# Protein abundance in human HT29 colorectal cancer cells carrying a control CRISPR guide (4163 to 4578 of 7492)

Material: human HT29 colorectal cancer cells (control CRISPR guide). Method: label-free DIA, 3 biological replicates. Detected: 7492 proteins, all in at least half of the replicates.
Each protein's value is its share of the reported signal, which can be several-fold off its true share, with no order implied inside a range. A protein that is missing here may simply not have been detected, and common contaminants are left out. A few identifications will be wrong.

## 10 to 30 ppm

| Gene | Accession | Name |
| --- | --- | --- |
| ABCB7 | O75027 | Iron-sulfur clusters transporter ABCB7, mitochondrial |
| ABHD12 | Q8N2K0 | Lysophosphatidylserine lipase ABHD12 |
| ABHD13 | Q7L211 | Protein ABHD13 |
| ACAD11 | Q709F0 | Acyl-CoA dehydrogenase family member 11 |
| ACOT11 | Q8WXI4 | Acyl-coenzyme A thioesterase 11 |
| ACTR10 | Q9NZ32 | Actin-related protein 10 |
| ADA | P00813 | Adenosine deaminase |
| AGPAT2 | O15120 | 1-acyl-sn-glycerol-3-phosphate acyltransferase beta |
| AGTRAP | Q6RW13 | Type-1 angiotensin II receptor-associated protein |
| AHNAK2 | Q8IVF2 | Protein AHNAK2 |
| AIDA | Q96BJ3 | Axin interactor, dorsalization-associated protein |
| ALDH16A1 | Q8IZ83 | Aldehyde dehydrogenase family 16 member A1 |
| AMZ2 | Q86W34 | Archaemetzincin-2 |
| ANAPC16 | Q96DE5 | Anaphase-promoting complex subunit 16 |
| ANAPC4 | Q9UJX5 | Anaphase-promoting complex subunit 4 |
| ANKMY2 | Q8IV38 | Ankyrin repeat and MYND domain-containing protein 2 |
| ANKRD27 | Q96NW4 | Ankyrin repeat domain-containing protein 27 |
| ANKZF1 | Q9H8Y5 | tRNA endonuclease ANKZF1 |
| ARFGEF2 | Q9Y6D5 | Brefeldin A-inhibited guanine nucleotide-exchange protein 2 |
| ARMC9 | Q7Z3E5 | LisH domain-containing protein ARMC9 |
| ARMCX3 | Q9UH62 | Armadillo repeat-containing X-linked protein 3 |
| ASPSCR1 | Q9BZE9 | Tether containing UBX domain for GLUT4 |
| ATE1 | O95260 | Arginyl-tRNA--protein transferase 1 |
| ATG5 | Q9H1Y0 | Autophagy protein 5 |
| ATP1A3 | P13637 | Sodium/potassium-transporting ATPase subunit alpha-3 |
| ATP2C1 | P98194 | Calcium-transporting ATPase type 2C member 1 |
| ATP5MJ | P56378 | ATP synthase F(0) complex subunit j, mitochondrial |
| ATRX | P46100 | Transcriptional regulator ATRX |
| B3GAT3 | O94766 | Galactosylgalactosylxylosylprotein 3-beta-glucuronosyltransferase 3 |
| B3GNT2 | Q9NY97 | N-acetyllactosaminide beta-1,3-N-acetylglucosaminyltransferase 2 |
| BCKDK | O14874 | Branched-chain alpha-ketoacid dehydrogenase kinase |
| BET1L | Q9NYM9 | BET1-like protein |
| BIRC5 | O15392 | Baculoviral IAP repeat-containing protein 5 |
| BIRC6 | Q9NR09 | Dual E2 ubiquitin-conjugating enzyme/E3 ubiquitin-protein ligase BIRC6 |
| BPTF | Q12830 | Nucleosome-remodeling factor subunit BPTF |
| BRD8 | Q9H0E9 | Bromodomain-containing protein 8 |
| CASP6 | P55212 | Caspase-6 |
| CASP8 | Q14790 | Caspase-8 |
| CAVIN3 | Q969G5 | Caveolae-associated protein 3 |
| CCDC12 | Q8WUD4 | Coiled-coil domain-containing protein 12 |
| CCDC127 | Q96BQ5 | Coiled-coil domain-containing protein 127 |
| CCDC134 | Q9H6E4 | Coiled-coil domain-containing protein 134 |
| CCDC22 | O60826 | Coiled-coil domain-containing protein 22 |
| CCN1 | O00622 | CCN family member 1 |
| CCNY | Q8ND76 | Cyclin-Y |
| CCS | O14618 | Copper chaperone for superoxide dismutase |
| CD63 | P08962 | CD63 antigen |
| CDC16 | Q13042 | Cell division cycle protein 16 homolog |
| CDC42EP4 | Q9H3Q1 | Cdc42 effector protein 4 |
| CDC6 | Q99741 | Cell division control protein 6 homolog |
| CDKN2AIP | Q9NXV6 | CDKN2A-interacting protein |
| CEP170B | Q9Y4F5 | Centrosomal protein of 170 kDa protein B |
| CEP78 | Q5JTW2 | Centrosomal protein of 78 kDa |
| CFAP36 | Q96G28 | Cilia- and flagella-associated protein 36 |
| CHCHD1 | Q96BP2 | Small ribosomal subunit protein mS37 |
| CHKA | P35790 | Choline kinase alpha |
| CHMP2B | Q9UQN3 | Charged multivesicular body protein 2b |
| CLDN3 | O15551 | Claudin-3 |
| CLK1 | P49759 | Dual specificity protein kinase CLK1 |
| CLK3 | P49761 | Dual specificity protein kinase CLK3 |
| CLU | P10909 | Clusterin |
| CNOT10 | Q9H9A5 | CCR4-NOT transcription complex subunit 10 |
| CNOT6 | Q9ULM6 | CCR4-NOT transcription complex subunit 6 |
| COA6 | Q5JTJ3 | Cytochrome c oxidase assembly factor 6 homolog |
| COASY | Q13057 | Bifunctional coenzyme A synthase |
| COG1 | Q8WTW3 | Conserved oligomeric Golgi complex subunit 1 |
| COL6A2 | P12110 | Collagen alpha-2(VI) chain |
| COQ8A | Q8NI60 | Atypical kinase COQ8A, mitochondrial |
| COQ8B | Q96D53 | Atypical kinase COQ8B, mitochondrial |
| COQ9 | O75208 | Ubiquinone biosynthesis protein COQ9, mitochondrial |
| COX7A2L | O14548 | Cytochrome c oxidase subunit 7A2-like, mitochondrial |
| CREB1 | P16220 | Cyclic AMP-responsive element-binding protein 1 |
| CST3 | P01034 | Cystatin-C |
| CTNNAL1 | Q9UBT7 | Alpha-catulin |
| CYTH1 | Q15438 | Cytohesin-1 |
| DAGLB | Q8NCG7 | Diacylglycerol lipase-beta |
| DBT | P11182 | Lipoamide acyltransferase component of branched-chain alpha-keto acid dehydrogenase complex, mitochondrial |
| DCAF16 | Q9NXF7 | DDB1- and CUL4-associated factor 16 |
| DEGS1 | O15121 | Sphingolipid delta(4)-desaturase DES1 |
| DGKA | P23743 | Diacylglycerol kinase alpha |
| DGKZ | Q13574 | Diacylglycerol kinase zeta |
| DHRS4 | Q9BTZ2 | Dehydrogenase/reductase SDR family member 4 |
| DIAPH3 | Q9NSV4 | Protein diaphanous homolog 3 |
| DNAJA4 | Q8WW22 | DnaJ homolog subfamily A member 4 |
| DNASE2 | O00115 | Deoxyribonuclease-2-alpha |
| DOCK1 | Q14185 | Dedicator of cytokinesis protein 1 |
| DOCK9 | Q9BZ29 | Dedicator of cytokinesis protein 9 |
| DOLPP1 | Q86YN1 | Dolichyldiphosphatase 1 |
| DPCD | Q9BVM2 | Protein DPCD |
| DPH2 | Q9BQC3 | 2-(3-amino-3-carboxypropyl)histidine synthase subunit 2 |
| DPH5 | Q9H2P9 | Diphthine methyl ester synthase |
| DPH7 | Q9BTV6 | Diphthine methyltransferase |
| DPP7 | Q9UHL4 | Dipeptidyl peptidase 2 |
| DPY30 | Q9C005 | Protein dpy-30 homolog |
| DUS3L | Q96G46 | tRNA-dihydrouridine(47) synthase [NAD(P)(+)]-like |
| DUSP4 | Q13115 | Dual specificity protein phosphatase 4 |
| DUSP9 | Q99956 | Dual specificity protein phosphatase 9 |
| DYRK1A | Q13627 | Dual specificity tyrosine-phosphorylation-regulated kinase 1A |
| ECSIT | Q9BQ95 | Evolutionarily conserved signaling intermediate in Toll pathway, mitochondrial |
| EDEM2 | Q9BV94 | ER degradation-enhancing alpha-mannosidase-like protein 2 |
| EEF2K | O00418 | Eukaryotic elongation factor 2 kinase |
| EGLN1 | Q9GZT9 | Egl nine homolog 1 |
| ELL | P55199 | RNA polymerase II elongation factor ELL |
| EMC4 | Q5J8M3 | ER membrane protein complex subunit 4 |
| EML3 | Q32P44 | Echinoderm microtubule-associated protein-like 3 |
| EPB41 | P11171 | Protein 4.1 |
| EPB41L5 | Q9HCM4 | Band 4.1-like protein 5 |
| EPN1 | Q9Y6I3 | Epsin-1 |
| ERCC3 | P19447 | General transcription and DNA repair factor IIH helicase/translocase subunit XPB |
| EXOC2 | Q96KP1 | Exocyst complex component 2 |
| EXOC8 | Q8IYI6 | Exocyst complex component 8 |
| EZH2 | Q15910 | Histone-lysine N-methyltransferase EZH2 |
| FAM169A | Q9Y6X4 | Soluble lamin-associated protein of 75 kDa |
| FAM177A1 | Q8N128 | Protein FAM177A1 |
| FBXL12 | Q9NXK8 | F-box/LRR-repeat protein 12 |
| FBXL18 | Q96ME1 | F-box/LRR-repeat protein 18 |
| FBXO7 | Q9Y3I1 | F-box only protein 7 |
| FBXO9 | Q9UK97 | F-box only protein 9 |
| FCSK | Q8N0W3 | L-fucose kinase |
| FEM1C | Q96JP0 | Protein fem-1 homolog C |
| FER | P16591 | Tyrosine-protein kinase Fer |
| FIBP | O43427 | Acidic fibroblast growth factor intracellular-binding protein |
| FIG4 | Q92562 | Polyphosphoinositide phosphatase |
| FKBP10 | Q96AY3 | Peptidyl-prolyl cis-trans isomerase FKBP10 |
| FKBPL | Q9UIM3 | FK506-binding protein-like |
| FOSL1 | P15407 | Fos-related antigen 1 |
| FPGS | Q05932 | Folylpolyglutamate synthase, mitochondrial |
| FSAF1 | Q8NDD1 | 40S small subunit processome assembly factor 1 |
| FUCA2 | Q9BTY2 | Plasma alpha-L-fucosidase |
| FUNDC2 | Q9BWH2 | FUN14 domain-containing protein 2 |
| GALNT7 | Q86SF2 | N-acetylgalactosaminyltransferase 7 |
| GATC | O43716 | Glutamyl-tRNA(Gln) amidotransferase subunit C, mitochondrial |
| GDAP1 | Q8TB36 | Ganglioside-induced differentiation-associated protein 1 |
| GGA2 | Q9UJY4 | ADP-ribosylation factor-binding protein GGA2 |
| GLCE | O94923 | D-glucuronyl C5-epimerase |
| GLRX | P35754 | Glutaredoxin-1 |
| GMNN | O75496 | Geminin |
| GOLGA2 | Q08379 | Golgin subfamily A member 2 |
| GON7 | Q9BXV9 | EKC/KEOPS complex subunit GON7 |
| GPAM | Q9HCL2 | Glycerol-3-phosphate acyltransferase 1, mitochondrial |
| GPAT2 | Q6NUI2 | Glycerol-3-phosphate acyltransferase 2, mitochondrial |
| GPATCH8 | Q9UKJ3 | G patch domain-containing protein 8 |
| GPT2 | Q8TD30 | Alanine aminotransferase 2 |
| GTF2A1 | P52655 | Transcription initiation factor IIA subunit 1 |
| GTF2H4 | Q92759 | General transcription factor IIH subunit 4 |
| HAUS2 | Q9NVX0 | HAUS augmin-like complex subunit 2 |
| HDHD2 | Q9H0R4 | Haloacid dehalogenase-like hydrolase domain-containing protein 2 |
| HEBP2 | Q9Y5Z4 | Heme-binding protein 2 |
| HERC5 | Q9UII4 | E3 ISG15--protein ligase HERC5 |
| HIP1 | O00291 | Huntingtin-interacting protein 1 |
| HOOK2 | Q96ED9 | Protein Hook homolog 2 |
| HOOK3 | Q86VS8 | Protein Hook homolog 3 |
| HRAS | P01112 | GTPase HRas |
| HS1BP3 | Q53T59 | HCLS1-binding protein 3 |
| HSD17B7 | P56937 | 3-keto-steroid reductase/17-beta-hydroxysteroid dehydrogenase 7 |
| ID1 | P41134 | DNA-binding protein inhibitor ID-1 |
| IGFBP2 | P18065 | Insulin-like growth factor-binding protein 2 |
| IKBKG | Q9Y6K9 | NF-kappa-B essential modulator |
| INCENP | Q9NQS7 | Inner centromere protein |
| INTS2 | Q9H0H0 | Integrator complex subunit 2 |
| INTS4 | Q96HW7 | Integrator complex subunit 4 |
| IRS1 | P35568 | Insulin receptor substrate 1 |
| ITPR1 | Q14643 | Inositol 1,4,5-trisphosphate-gated calcium channel ITPR1 |
| KCTD14 | Q9BQ13 | BTB/POZ domain-containing protein KCTD14 |
| KCTD15 | Q96SI1 | BTB/POZ domain-containing protein KCTD15 |
| KDM1B | Q8NB78 | Lysine-specific histone demethylase 2 |
| KHDRBS3 | O75525 | KH domain-containing, RNA-binding, signal transduction-associated protein 3 |
| KIF18A | Q8NI77 | Kinesin-like protein KIF18A |
| KIF21A | Q7Z4S6 | Kinesin-like protein KIF21A |
| KNL1 | Q8NG31 | Outer kinetochore KNL1 complex subunit KNL1 |
| KNOP1 | Q1ED39 | Lysine-rich nucleolar protein 1 |
| KNSTRN | Q9Y448 | Small kinetochore-associated protein |
| LLGL1 | Q15334 | Lethal(2) giant larvae protein homolog 1 |
| LMAN2L | Q9H0V9 | VIP36-like protein |
| LRRC14 | Q15048 | Leucine-rich repeat-containing protein 14 |
| LRRC41 | Q15345 | Leucine-rich repeat-containing protein 41 |
| LSM5 | Q9Y4Y9 | U6 snRNA-associated Sm-like protein LSm5 |
| LTN1 | O94822 | E3 ubiquitin-protein ligase listerin |
| LZTR1 | Q8N653 | Leucine-zipper-like transcriptional regulator 1 |
| MANBA | O00462 | Beta-mannosidase |
| MAP2K7 | O14733 | Dual specificity mitogen-activated protein kinase kinase 7 |
| MBD2 | Q9UBB5 | Methyl-CpG-binding domain protein 2 |
| MBLAC2 | Q68D91 | Acyl-coenzyme A thioesterase MBLAC2 |
| MCRIP2 | Q9BUT9 | MAPK regulated corepressor interacting protein 2 |
| MEA1 | Q16626 | Male-enhanced antigen 1 |
| MED4 | Q9NPJ6 | Mediator of RNA polymerase II transcription subunit 4 |
| MEX3D | Q86XN8 | RNA-binding protein MEX3D |
| MFF | Q9GZY8 | Mitochondrial fission factor |
| MGAT2 | Q10469 | Alpha-1,6-mannosyl-glycoprotein 2-beta-N-acetylglucosaminyltransferase |
| MGST1 | P10620 | Microsomal glutathione S-transferase 1 |
| MICU1 | Q9BPX6 | Calcium uptake protein 1, mitochondrial |
| MICU2 | Q8IYU8 | Calcium uptake protein 2, mitochondrial |
| MPV17L2 | Q567V2 | Mpv17-like protein 2 |
| MRPL42 | Q9Y6G3 | Large ribosomal subunit protein mL42 |
| MRTFB | Q9ULH7 | Myocardin-related transcription factor B |
| MSI1 | O43347 | RNA-binding protein Musashi homolog 1 |
| MSTO1 | Q9BUK6 | Protein misato homolog 1 |
| MTA3 | Q9BTC8 | Metastasis-associated protein MTA3 |
| MTCL2 | O94964 | Microtubule cross-linking factor 2 |
| MTHFS | P49914 | 5-formyltetrahydrofolate cyclo-ligase |
| MYO1D | O94832 | Unconventional myosin-Id |
| NAA38 | Q9BRA0 | N-alpha-acetyltransferase 38, NatC auxiliary subunit |
| NADSYN1 | Q6IA69 | Glutamine-dependent NAD(+) synthetase |
| NAV1 | Q8NEY1 | Neuron navigator 1 |
| NCDN | Q9UBB6 | Neurochondrin |
| NDRG2 | Q9UN36 | Protein NDRG2 |
| NDUFA7 | O95182 | NADH dehydrogenase [ubiquinone] 1 alpha subcomplex subunit 7 |
| NEDD4L | Q96PU5 | E3 ubiquitin-protein ligase NEDD4-like |
| NFRKB | Q6P4R8 | Nuclear factor related to kappa-B-binding protein |
| NFXL1 | Q6ZNB6 | NF-X1-type zinc finger protein NFXL1 |
| NME7 | Q9Y5B8 | Nucleoside diphosphate kinase homolog 7 |
| NMRAL1 | Q9HBL8 | NmrA-like family domain-containing protein 1 |
| NOL12 | Q9UGY1 | Nucleolar protein 12 |
| NOL3 | O60936 | Nucleolar protein 3 |
| NOTCH1 | P46531 | Neurogenic locus notch homolog protein 1 |
| NUCKS1 | Q9H1E3 | Nuclear ubiquitous casein and cyclin-dependent kinase substrate 1 |
| NUDT15 | Q9NV35 | Nucleotide triphosphate diphosphatase NUDT15 |
| NUDT16 | Q96DE0 | U8 snoRNA-decapping enzyme |
| NUDT4 | Q9NZJ9 | Diphosphoinositol polyphosphate phosphohydrolase 2 |
| OCRL | Q01968 | Inositol polyphosphate 5-phosphatase OCRL |
| OGFOD3 | Q6PK18 | 2-oxoglutarate and iron-dependent oxygenase domain-containing protein 3 |
| OMA1 | Q96E52 | Metalloendopeptidase OMA1, mitochondrial |
| ORC1 | Q13415 | Origin recognition complex subunit 1 |
| OSBPL10 | Q9BXB5 | Oxysterol-binding protein-related protein 10 |
| OTUD7B | Q6GQQ9 | OTU domain-containing protein 7B |
| P4HA2 | O15460 | Prolyl 4-hydroxylase subunit alpha-2 |
| PABIR2 | Q7Z309 | PABIR family member 2 |
| PAK1 | Q13153 | Serine/threonine-protein kinase PAK 1 |
| PANK3 | Q9H999 | Pantothenate kinase 3 |
| PANX1 | Q96RD7 | Pannexin-1 |
| PARG | Q86W56 | Poly(ADP-ribose) glycohydrolase |
| PARL | Q9H300 | Presenilin-associated rhomboid-like protein, mitochondrial |
| PARP12 | Q9H0J9 | Protein mono-ADP-ribosyltransferase PARP12 |
| PCDH1 | Q08174 | Protocadherin-1 |
| PCF11 | O94913 | Pre-mRNA cleavage complex 2 protein Pcf11 |
| PCIF1 | Q9H4Z3 | mRNA (2'-O-methyladenosine-N(6)-)-methyltransferase |
| PCYOX1L | Q8NBM8 | Prenylcysteine oxidase 1-like |
| PDE3B | Q13370 | cGMP-inhibited 3',5'-cyclic phosphodiesterase 3B |
| PDK1 | Q15118 | [Pyruvate dehydrogenase (acetyl-transferring)] kinase isozyme 1, mitochondrial |
| PEA15 | Q15121 | Astrocytic phosphoprotein PEA-15 |
| PHPT1 | Q9NRX4 | 14 kDa phosphohistidine phosphatase |
| PI4KB | Q9UBF8 | Phosphatidylinositol 4-kinase beta |
| PIK3R1 | P27986 | Phosphatidylinositol 3-kinase regulatory subunit alpha |
| PKMYT1 | Q99640 | Membrane-associated tyrosine- and threonine-specific cdc2-inhibitory kinase |
| PLEK2 | Q9NYT0 | Pleckstrin-2 |
| PLEKHA1 | Q9HB21 | Pleckstrin homology domain-containing family A member 1 |
| PLPP2 | O43688 | Phospholipid phosphatase 2 |
| PNISR | Q8TF01 | Arginine/serine-rich protein PNISR |
| POGLUT3 | Q7Z4H8 | Protein O-glucosyltransferase 3 |
| POLB | P06746 | DNA polymerase beta |
| POLE2 | P56282 | DNA polymerase epsilon subunit 2 |
| POLR3A | O14802 | DNA-directed RNA polymerase III subunit RPC1 |
| POLR3F | Q9H1D9 | DNA-directed RNA polymerase III subunit RPC6 |
| POM121C | A8CG34 | Nuclear envelope pore membrane protein POM 121C |
| POT1 | Q9NUX5 | Protection of telomeres protein 1 |
| POU2F1 | P14859 | POU domain, class 2, transcription factor 1 |
| PPIC | P45877 | Peptidyl-prolyl cis-trans isomerase C |
| PPIG | Q13427 | Peptidyl-prolyl cis-trans isomerase G |
| PPP4R3B | Q5MIZ7 | Serine/threonine-protein phosphatase 4 regulatory subunit 3B |
| PRNP | P04156 | Major prion protein |
| PROSER2 | Q86WR7 | Proline and serine-rich protein 2 |
| PRR14L | Q5THK1 | Protein PRR14L |
| PRRC2B | Q5JSZ5 | Protein PRRC2B |
| PTAR1 | Q7Z6K3 | Protein prenyltransferase alpha subunit repeat-containing protein 1 |
| PTCD2 | Q8WV60 | Pentatricopeptide repeat-containing protein 2, mitochondrial |
| PTDSS2 | Q9BVG9 | Phosphatidylserine synthase 2 |
| PTPMT1 | Q8WUK0 | Phosphatidylglycerophosphatase and protein-tyrosine phosphatase 1 |
| PTS | Q03393 | 6-pyruvoyl tetrahydrobiopterin synthase |
| PUDP | Q08623 | Pseudouridine-5'-phosphatase |
| PURB | Q96QR8 | Transcriptional regulator protein Pur-beta |
| RAB20 | Q9NX57 | Ras-related protein Rab-20 |
| RAB23 | Q9ULC3 | Ras-related protein Rab-23 |
| RABGEF1 | Q9UJ41 | Rab5 GDP/GTP exchange factor |
| RABL2A/RABL2B | Q9UBK7 | Rab-like protein 2A |
| RALBP1 | Q15311 | RalA-binding protein 1 |
| RASAL1 | O95294 | RasGAP-activating-like protein 1 |
| RAVER2 | Q9HCJ3 | Ribonucleoprotein PTB-binding 2 |
| RBM38 | Q9H0Z9 | RNA-binding protein 38 |
| RBM6 | P78332 | RNA-binding protein 6 |
| RBPJ | Q06330 | Recombining binding protein suppressor of hairless |
| RCC1L | Q96I51 | RCC1-like G exchanging factor-like protein |
| RDH14 | Q9HBH5 | Retinol dehydrogenase 14 |
| RGS19 | P49795 | Regulator of G-protein signaling 19 |
| RHBDD2 | Q6NTF9 | Rhomboid domain-containing protein 2 |
| RIC8A | Q9NPQ8 | Chaperone Ric-8A |
| RIOK1 | Q9BRS2 | Serine/threonine-protein kinase RIO1 |
| RNASEH2B | Q5TBB1 | Ribonuclease H2 subunit B |
| RNF123 | Q5XPI4 | E3 ubiquitin-protein ligase RNF123 |
| RNF138 | Q8WVD3 | E3 ubiquitin-protein ligase RNF138 |
| RNF14 | Q9UBS8 | E3 ubiquitin-protein ligase RNF14 |
| RPL3L | Q92901 | Ribosomal protein uL3-like |
| RPS6KB1 | P23443 | Ribosomal protein S6 kinase beta-1 |
| RPUSD3 | Q6P087 | Mitochondrial mRNA pseudouridine synthase RPUSD3 |
| RRAGA | Q7L523 | Ras-related GTP-binding protein A |
| RRP36 | Q96EU6 | Ribosomal RNA processing protein 36 homolog |
| RUSF1 | Q96GQ5 | RUS family member 1 |
| RXRA | P19793 | Retinoic acid receptor RXR-alpha |
| SAMD1 | Q6SPF0 | Sterile alpha motif domain-containing protein 1 |
| SDC4 | P31431 | Syndecan-4 |
| SELENOM | Q8WWX9 | Selenoprotein M |
| SEPTIN6 | Q14141 | Septin-6 |
| SEPTIN8 | Q92599 | Septin-8 |
| SETX | Q7Z333 | Probable helicase senataxin |
| SFXN3 | Q9BWM7 | Sideroflexin-3 |
| SH3BP4 | Q9P0V3 | SH3 domain-binding protein 4 |
| SKA1 | Q96BD8 | SKA complex subunit 1 |
| SKI | P12755 | Ski oncogene |
| SLC12A4 | Q9UP95 | Solute carrier family 12 member 4 |
| SLC19A2 | O60779 | Thiamine transporter 1 |
| SLC25A16 | P16260 | Solute carrier family 25 member 16 |
| SLC25A19 | Q9HC21 | Mitochondrial thiamine pyrophosphate carrier |
| SLC25A20 | O43772 | Mitochondrial carnitine/acylcarnitine carrier protein |
| SLC35E1 | Q96K37 | Solute carrier family 35 member E1 |
| SLC39A7 | Q92504 | Zinc transporter SLC39A7 |
| SLC4A2 | P04920 | Anion exchange protein 2 |
| SMG8 | Q8ND04 | Nonsense-mediated mRNA decay factor SMG8 |
| SMPDL3B | Q92485 | Acid sphingomyelinase-like phosphodiesterase 3b |
| SMTN | P53814 | Smoothelin |
| SMURF2 | Q9HAU4 | E3 ubiquitin-protein ligase SMURF2 |
| SNCG | O76070 | Gamma-synuclein |
| SNIP1 | Q8TAD8 | Smad nuclear-interacting protein 1 |
| SNX18 | Q96RF0 | Sorting nexin-18 |
| SNX30 | Q5VWJ9 | Sorting nexin-30 |
| SPAG7 | O75391 | Sperm-associated antigen 7 |
| SPC24 | Q8NBT2 | Kinetochore protein Spc24 |
| SPG21 | Q9NZD8 | Maspardin |
| SPRY4 | Q9C004 | Protein sprouty homolog 4 |
| SPRYD4 | Q8WW59 | SPRY domain-containing protein 4 |
| SPTY2D1 | Q68D10 | Protein SPT2 homolog |
| SREBF1 | P36956 | Sterol regulatory element-binding protein 1 |
| STAT2 | P52630 | Signal transducer and activator of transcription 2 |
| STEAP3 | Q658P3 | Metalloreductase STEAP3 |
| STK25 | O00506 | Serine/threonine-protein kinase 25 |
| STK33 | Q9BYT3 | Serine/threonine-protein kinase 33 |
| STRIP1 | Q5VSL9 | Striatin-interacting protein 1 |
| STRN4 | Q9NRL3 | Striatin-4 |
| STX4 | Q12846 | Syntaxin-4 |
| SUFU | Q9UMX1 | Suppressor of fused homolog |
| SYK | P43405 | Tyrosine-protein kinase SYK |
| SYNE2 | Q8WXH0 | Nesprin-2 |
| SYNJ2 | O15056 | Synaptojanin-2 |
| SYVN1 | Q86TM6 | E3 ubiquitin-protein ligase synoviolin |
| TACC2 | O95359 | Transforming acidic coiled-coil-containing protein 2 |
| TAF2 | Q6P1X5 | Transcription initiation factor TFIID subunit 2 |
| TAF6L | Q9Y6J9 | TAF6-like RNA polymerase II p300/CBP-associated factor-associated factor 65 kDa subunit 6L |
| TAMM41 | Q96BW9 | Phosphatidate cytidylyltransferase, mitochondrial |
| TAOK1 | Q7L7X3 | Serine/threonine-protein kinase TAO1 |
| TARS2 | Q9BW92 | Threonine--tRNA ligase, mitochondrial |
| TAX1BP1 | Q86VP1 | Tax1-binding protein 1 |
| TBC1D24 | Q9ULP9 | TBC1 domain family member 24 |
| TDP2 | O95551 | Tyrosyl-DNA phosphodiesterase 2 |
| TEFM | Q96QE5 | Transcription elongation factor, mitochondrial |
| TEX264 | Q9Y6I9 | Testis-expressed protein 264 |
| THADA | Q6YHU6 | tRNA (32-2'-O)-methyltransferase regulator THADA |
| THOC5 | Q13769 | THO complex subunit 5 |
| THOC7 | Q6I9Y2 | THO complex subunit 7 |
| TIMM29 | Q9BSF4 | Mitochondrial import inner membrane translocase subunit Tim29 |
| TIMM8B | Q9Y5J9 | Mitochondrial import inner membrane translocase subunit Tim8 B |
| TIMM9 | Q9Y5J7 | Mitochondrial import inner membrane translocase subunit Tim9 |
| TIMP1 | P01033 | Metalloproteinase inhibitor 1 |
| TLK2 | Q86UE8 | Serine/threonine-protein kinase tousled-like 2 |
| TM9SF1 | O15321 | Transmembrane 9 superfamily member 1 |
| TMEM131 | Q92545 | Transmembrane protein 131 |
| TMEM131L | A2VDJ0 | Transmembrane protein 131-like |
| TMEM192 | Q8IY95 | Transmembrane protein 192 |
| TMEM41A | Q96HV5 | Transmembrane protein 41A |
| TMEM68 | Q96MH6 | DGAT1/2-independent enzyme synthesizing storage lipids |
| TMT1B | Q6UX53 | Thiol S-methyltransferase TMT1B |
| TNS4 | Q8IZW8 | Tensin-4 |
| TOM1 | O60784 | Target of Myb1 membrane trafficking protein |
| TOM1L2 | Q6ZVM7 | TOM1-like protein 2 |
| TOP3A | Q13472 | DNA topoisomerase 3-alpha |
| TP53I11 | O14683 | Tumor protein p53-inducible protein 11 |
| TRAF2 | Q12933 | TNF receptor-associated factor 2 |
| TRAF6 | Q9Y4K3 | TNF receptor-associated factor 6 |
| TRAPPC1 | Q9Y5R8 | Trafficking protein particle complex subunit 1 |
| TRIM27 | P14373 | Zinc finger protein RFP |
| TRIOBP | Q9H2D6 | TRIO and F-actin-binding protein |
| TSEN54 | Q7Z6J9 | tRNA-splicing endonuclease subunit Sen54 |
| TSPAN14 | Q8NG11 | Tetraspanin-14 |
| TSPO | P30536 | Translocator protein |
| TYMP | P19971 | Thymidine phosphorylase |
| UBAP1 | Q9NZ09 | Ubiquitin-associated protein 1 |
| UGT8 | Q16880 | 2-hydroxyacylsphingosine 1-beta-galactosyltransferase |
| UNK | Q9C0B0 | RING finger protein unkempt homolog |
| UQCC2 | Q9BRT2 | Ubiquinol-cytochrome c reductase complex assembly factor 2 |
| USF2 | Q15853 | Upstream stimulatory factor 2 |
| USP24 | Q9UPU5 | Ubiquitin carboxyl-terminal hydrolase 24 |
| VKORC1L1 | Q8N0U8 | Vitamin K epoxide reductase complex subunit 1-like protein 1 |
| VPS52 | Q8N1B4 | Vacuolar protein sorting-associated protein 52 homolog |
| VTI1A | Q96AJ9 | Vesicle transport through interaction with t-SNAREs homolog 1A |
| WASF1 | Q92558 | Actin-binding protein WASF1 |
| WASL | O00401 | Actin nucleation-promoting factor WASL |
| WBP4 | O75554 | WW domain-binding protein 4 |
| WDR4 | P57081 | tRNA (guanine-N(7)-)-methyltransferase non-catalytic subunit WDR4 |
| WDR45 | Q9Y484 | WD repeat domain phosphoinositide-interacting protein 4 |
| WDR48 | Q8TAF3 | WD repeat-containing protein 48 |
| WDR55 | Q9H6Y2 | WD repeat-containing protein 55 |
| WDR73 | Q6P4I2 | Integrator complex assembly factor WDR73 |
| WFS1 | O76024 | Wolframin |
| XPC | Q01831 | DNA repair protein complementing XP-C cells |
| XRCC3 | O43542 | DNA repair protein XRCC3 |
| XYLT2 | Q9H1B5 | Xylosyltransferase 2 |
| YEATS4 | O95619 | YEATS domain-containing protein 4 |
| YIPF3 | Q9GZM5 | Protein YIPF3 |
| ZBTB11 | O95625 | Zinc finger and BTB domain-containing protein 11 |
| ZC3H13 | Q5T200 | Zinc finger CCCH domain-containing protein 13 |
| ZCCHC3 | Q9NUD5 | Zinc finger CCHC domain-containing protein 3 |
| ZDHHC13 | Q8IUH4 | Palmitoyltransferase ZDHHC13 |
| ZFPL1 | O95159 | Zinc finger protein-like 1 |
| ZMYND8 | Q9ULU4 | MYND-type zinc finger-containing chromatin reader ZMYND8 |
| ZNF185 | O15231 | Zinc finger protein 185 |
| ZNF598 | Q86UK7 | E3 ubiquitin-protein ligase ZNF598 |
| ZNF616 | Q08AN1 | Zinc finger protein 616 |
| ZNF668 | Q96K58 | Zinc finger protein 668 |
| ZNG1F | Q4V339 | Zinc-regulated GTPase metalloprotein activator 1F |